Cmtm6 (CKLF-like MARVEL transmembrane domain-containing protein 6), Mus musculus

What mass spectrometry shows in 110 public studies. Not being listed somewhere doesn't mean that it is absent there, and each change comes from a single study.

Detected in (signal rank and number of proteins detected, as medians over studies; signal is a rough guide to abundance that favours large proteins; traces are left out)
* spinal cord stem cell cultures | rank 590 of 7700 (1 study)
* cultured microglia | rank 840 of 7000 (1 study)
* microglia | rank 1000 of 7000 (5 studies, 880 to 2800)
* peritoneal macrophages | rank 1100 of 6800 (1 study)
* γδT17 cells | rank 1200 of 6100 (1 study)
* hematopoietic progenitor cells | rank 1400 of 6600 (1 study)
* spinal cord macrophages | rank 2100 of 8400 (1 study)
* splenic red pulp macrophages | rank 1900 of 6400 (1 study)
* gastric epithelial cells | rank 1600 of 4400 (1 study)
* alveolar macrophages | rank 1600 of 4000 (1 study)
* epididymal white adipose tissue | rank 2300 of 6700 (2 studies, 1600 to 3000)
* cardiomyocytes | rank 2100 of 5500 (1 study)
* small intestine epithelium | rank 2000 of 4900 (1 study)
* gonadal white adipocytes | rank 2600 of 7600 (1 study)
* lung | rank 2800 of 8200 (6 studies, 1000 to 4400)
* peritoneal exudate cells | rank 2400 of 4700 (1 study)
* peritoneal mast cells | rank 2400 of 4700 (1 study)
* brain endothelial cells | rank 3000 of 7200 (1 study)
* blood progenitor cells | rank 3200 of 8300 (1 study)
* kidney tubules | rank 2700 of 6100 (2 studies, 2300 to 3100)
* liver sinusoidal endothelial cells | rank 2900 of 6500 (1 study)
* kidney | rank 3200 of 7700 (6 studies, 1500 to 5500)
* sciatic nerve | rank 3000 of 6700 (4 studies, 920 to 3400)
* CD8+ T cells | rank 3000 of 7100 (4 studies, 2200 to 4900)
* liver | rank 3000 of 6000 (19 studies, middle half 2700 to 4000)
* forebrain | rank 3400 of 7600 (1 study)
* brown adipose tissue | rank 3100 of 6000 (5 studies, 2500 to 3600)
* dorsal root ganglion | rank 3700 of 8800 (2 studies, 3300 to 4100)
* bone marrow | rank 3500 of 7600 (2 studies, 3300 to 3700)
* subcutaneous adipose tissue | rank 3800 of 8700 (1 study)
* MutuDC cells | rank 3400 of 6400 (1 study)
* colon | rank 4100 of 9400 (2 studies, 3700 to 4600)
* bone marrow-derived macrophages | rank 3400 of 6300 (4 studies, 2300 to 4300)
* stomach | rank 3600 of 7100 (1 study)
* spleen | rank 3800 of 8100 (5 studies, 2300 to 5300)
* thymus | rank 3800 of 7900 (2 studies, 2600 to 5000)
* gonadal adipose tissue | rank 3500 of 6400 (1 study)
* small intestine | rank 3700 of 6900 (1 study)
* subcutaneous white adipose tissue | rank 3500 of 6100 (3 studies, 1800 to 3700)
* BV-2 cells | rank 4000 of 8100 (1 study)
* intestine | rank 4000 of 7800 (2 studies, 3700 to 4200)
* glomerulus | rank 3900 of 7200 (2 studies, 3400 to 4400)
* testis | rank 4200 of 8400 (1 study)
* heart | rank 3200 of 4900 (2 studies, 2900 to 3600)
* cytotoxic T cells | rank 3800 of 6700 (4 studies, 2900 to 4400)
* visceral adipose tissue | rank 4400 of 8700 (1 study)
* CD4+ T cells | rank 3800 of 6300 (2 studies, 2800 to 4700)
* T cells | rank 3900 of 6500 (2 studies, 3800 to 4000)
* colon epithelial cells | rank 3700 of 5800 (2 studies, 3200 to 4300)
* hypothalamus | rank 4100 of 6700 (2 studies, 4000 to 4100)
* brain | rank 4300 of 7400 (3 studies, 3400 to 6500)
* blood myeloid cells | rank 3900 of 6000 (1 study)
* IMG microglial cells | rank 4600 of 7700 (2 studies, 4500 to 4800)
* glomeruli | rank 5200 of 9700 (1 study)
* pancreas | rank 4800 of 7400 (2 studies, 4400 to 5100)
* thoracic aorta | rank 4900 of 7900 (1 study)
* large intestine | rank 5100 of 7300 (1 study)
* Hepa 1-6 cells | rank 5400 of 7800 (1 study)
* fibroblasts | rank 5500 of 7900 (1 study)

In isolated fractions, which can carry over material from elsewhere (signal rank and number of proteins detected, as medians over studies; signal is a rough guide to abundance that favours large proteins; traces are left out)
* sciatic nerve, myelin | rank 140 of 1000 (1 study)
* dental epithelium, nucleus | rank 590 of 2000 (1 study)
* T-cell blasts, T-cell immunological synaptosomes | rank 810 of 3300 (1 study)
* T-cell blasts, exosomes | rank 860 of 3500 (1 study)
* bone marrow, membranes | rank 1800 of 8500 (1 study)

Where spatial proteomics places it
* plasma membrane | liver

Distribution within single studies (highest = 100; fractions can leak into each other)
* cultured microglia 100, microglia 81, BV-2 cells 7
* kidney 100, liver 42, brain 15
* lung 100, kidney 66, stomach 65, gonadal adipose tissue 61, down to heart 22
* sciatic nerve 100, dorsal root ganglion 50, dorsal spinal cord 14
* fractions of 4T1 cells: 2800 g pellet 100, motile vesicles 43, large extracellular vesicles 42, blebbisomes 33, down to small extracellular vesicles 25

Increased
* EpCAM+ colonic epithelial cells sorted from distal colon of C57BL/6 mice | wild-type C. rodentium-attached cells (6 dpi) vs uninfected | 1.5× (n=3)
* EpCAM+ colonic epithelial cells sorted from distal colon of C57BL/6 mice | CRM12 C. rodentium-attached cells (6 dpi) vs uninfected | 1.7× (n=3)
* kidney of C57BL/6J mice | 4 weeks vs 1 week of age | 2× (n=10)
* mouse oocytes and preimplantation embryos | late 1-cell embryo vs MII oocyte | 3.5× (n=3)
* peptidisc membrane protein library from liver of mice | high-fat diet with ethanol in drinking water vs untreated | quantified only in Liver HFD+ethanol (n=3)
* liver of adult male CD2F1 mice | C26 tumour-bearing cachexia vs PBS control, both vehicle-treated | 2.4× (n=4)
* distant normal liver tissue of mice with hepatocellular carcinoma | HCC recurrence vs no recurrence | 1.9× (n=7)
* liver of adult male mice | fast food-mimicking diet vs low-fat diet, both at 22 °C for 24 weeks | 1.5× (n=6)
* phagosomes isolated from RAW264.7 mouse macrophages | IFN-γ activation vs resting | 2.3× (n=3)
* spleen of C57BL/6J mice | 4 weeks vs 1 week of age | 2× (n=10)

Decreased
* B cells purified from lymph nodes of adult C57BL/6 mice | anti-IgM (40 h) vs naive | 1.7× (n=3)
* B cells purified from lymph nodes of adult C57BL/6 mice | anti-IgM + IL-4 (40 h) vs naive | 1.7× (n=3)
* kidney of adult mice | unilateral ureteral obstruction vs sham operation | 2.6× (n=5)
* liver of mice | CDAHFD vs regular chow | 1.6× (n=6)
* quiescent primary lung fibroblasts from mice, grown to confluence in culture | 450 mOsm/l medium vs 350 mOsm/l control, both at 37 °C | 1.4× (n=2)
* CD11b-positive microglia isolated from cerebrum of mice | APP NL-G-F knock-in vs wild type, 12 months old | 1.8× (n=3)
* sciatic nerve of 4-week-old male mice | spared nerve injury vs sham surgery, 14 days after | 1.6× (n=6)
* visceral white adipose tissue of adult male C57BL/6 mice | high-fat diet vs control diet | 2.3× (n=6)

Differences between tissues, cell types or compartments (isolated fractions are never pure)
* extracellular vesicles from mouse 4T1 breast cancer cells | MoVes vs small EVs | 2× higher (n=3)
* Mus musculus | brain capillary fraction vs whole brain lysate | 6.7× higher (n=4)
* Mus musculus | dorsal spinal cord vs dorsal root ganglia | 3.7× lower (n=6)
* Mus musculus | kidney vs brain | 6.6× higher (n=2)
* Mus musculus | liver vs brain | 2.8× higher (n=2)
* Mus musculus nuclear extract | lung vs liver, ZT7 | 6.7× higher (n=3)
* Mus musculus | pDC vs cDC2 | quantified only in cDC2 (n=4)
* Mus musculus T-cell blasts | TIS vs parental cell lysate | 24× higher (n=3)
* Mus musculus T-cell blasts | exosomes vs parental cell lysate | 20× higher (n=3)
* Mus musculus T-cell blasts | TIS vs parental cell lysate | 20× higher (n=3)
* Mus musculus T-cell blasts | exosomes vs parental cell lysate | 36× higher (n=3)